**Organic acids and other anions in urine of Chilean girls through puberty (reversed-phase, negative mode)**

Urine was collected from girls in a Santiago, Chile growth cohort at several points across puberty, from before breast development to after the first menstrual period. The aim was to relate exposure to endocrine-disrupting chemicals such as phthalates and phenols, and to trace metals, to the urinary metabolome, the gut microbiome and later breast density. The extracts were profiled by reversed-phase liquid chromatography-mass spectrometry in negative ion mode, and a set of metabolites was matched to reference standards.

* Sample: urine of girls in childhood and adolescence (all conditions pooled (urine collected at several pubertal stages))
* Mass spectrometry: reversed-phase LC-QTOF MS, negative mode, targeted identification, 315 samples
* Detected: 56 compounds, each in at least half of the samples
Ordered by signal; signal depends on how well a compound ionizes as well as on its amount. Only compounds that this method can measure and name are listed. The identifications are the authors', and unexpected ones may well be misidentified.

| rank | molecule | found in |
| --- | --- | --- |
| 1 | Hippuric acid | 315/315 |
| 2 | Phenylacetylglutamine | 315/315 |
| 3 | Indoxyl sulfate | 315/315 |
| 4 | 2-Oxoglutaric acid | 315/315 |
| 5 | Ethyl sulfate | 315/315 |
| 6 | Hydroxyphenyllactic acid or Phenylacetic acid | 315/315 |
| 7 | Azelaic acid | 315/315 |
| 8 | Pimelic acid | 315/315 |
| 9 | Suberic acid | 315/315 |
| 10 | 2-Hydroxybutyric acid | 315/315 |
| 11 | Methylmaleic acid or Itaconic acid | 315/315 |
| 12 | Vanillylmandelic acid | 315/315 |
| 13 | Kynurenic acid | 315/315 |
| 14 | Adipic acid or 3-Methylglutaric acid | 315/315 |
| 15 | 2-Oxoadipic acid | 315/315 |
| 16 | Ethyl glucuronide | 315/315 |
| 17 | 4-Hydroxybenzoic acid | 315/315 |
| 18 | 2-Hydroxyphenylacetic acid or 4-Hydroxyphenylacetic acid | 315/315 |
| 19 | Mandelic acid | 315/315 |
| 20 | 5-Hydroxyindoleacetic acid | 315/315 |
| 21 | Ethylmalonic acid | 315/315 |
| 22 | 3-(2-Hydroxyphenyl)propanoic acid | 315/315 |
| 23 | Sorbic acid | 315/315 |
| 24 | Homovanillic acid | 315/315 |
| 25 | Maleic acid | 315/315 |
| 26 | 3-Methyl-2-oxovaleric acid | 315/315 |
| 27 | Guaiacol | 315/315 |
| 28 | Anthranilic acid or 4-Aminobenzoic acid | 315/315 |
| 29 | trans,trans-Muconic acid | 315/315 |
| 30 | 2-Methylglutaric acid | 315/315 |
| 31 | Dehydroepiandrosterone sulfate | 280/315 |
| 32 | Riboflavin | 310/315 |
| 33 | 3-Methyl-2-oxindole | 315/315 |
| 34 | Xanthurenic acid | 315/315 |
| 35 | 10-Hydroxydecanoic acid | 315/315 |
| 36 | 3,4-Dihydroxybenzoic acid | 315/315 |
| 37 | N-Acetylleucine | 315/315 |
| 38 | 3-Hydroxyphenylacetic acid | 315/315 |
| 39 | N-Acetylphenylalanine or Indole-3-ethanol | 315/315 |
| 40 | Hydroxybutyl phthalate | 315/315 |
| 41 | Homogentisic acid | 158/315 |
| 42 | Indole-3-acetic acid | 313/315 |
| 43 | Pregnenolone sulfate | 315/315 |
| 44 | Mono-(2-ethyl-5-carboxypentyl) phthalate | 314/315 |
| 45 | Mono(2,6-dimethyl-6-carboxyhexyl) phthalate | 315/315 |
| 46 | 2,3-Dihydroxybenzoic acid | 315/315 |
| 47 | Phenylglyoxylic acid or 2-Hydroxy-4-(methylthio)butyric acid | 315/315 |
| 48 | 4-Methylcatechol | 315/315 |
| 49 | m-Coumaric acid | 315/315 |
| 50 | 4-Quinolinecarboxylic acid | 299/315 |
| 51 | Glycocholic acid | 296/315 |
| 52 | Methylparaben | 315/315 |
| 53 | 3-Hydroxyanthranilic acid | 290/315 |
| 54 | Ferulic acid | 315/315 |
| 55 | Indole-3-carboxylic acid | 312/315 |
| 56 | Mono(2,7-dimethyl-7-carboxyheptyl) phthalate | 298/315 |

Hippuric acid, phenylacetylglutamine and indoxyl sulfate lead the list. All three are host conjugates of compounds that gut bacteria produce from dietary aromatics and amino acids, and they are among the most abundant anions in normal urine. Oxidised monoester metabolites of phthalates and methylparaben are also detected, which reflects everyday exposure to plastics and personal-care products.